Ixodes ricinus B9UNL7 (Ferritin)

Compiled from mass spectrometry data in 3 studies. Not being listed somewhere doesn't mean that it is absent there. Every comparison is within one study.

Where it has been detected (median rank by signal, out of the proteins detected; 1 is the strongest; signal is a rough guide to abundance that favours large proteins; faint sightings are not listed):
  eggs	rank 120 of 210 (1 study)
  midgut	rank 430 of 800 (1 study)

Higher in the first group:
  6 days after detachment vs unfed — midgut of adult female Ixodes ricinus ticks — quantified only in 6 days after detach (n=3)
  11 days after detachment vs unfed — midgut of adult female Ixodes ricinus ticks — quantified only in 11 days after detach (n=3)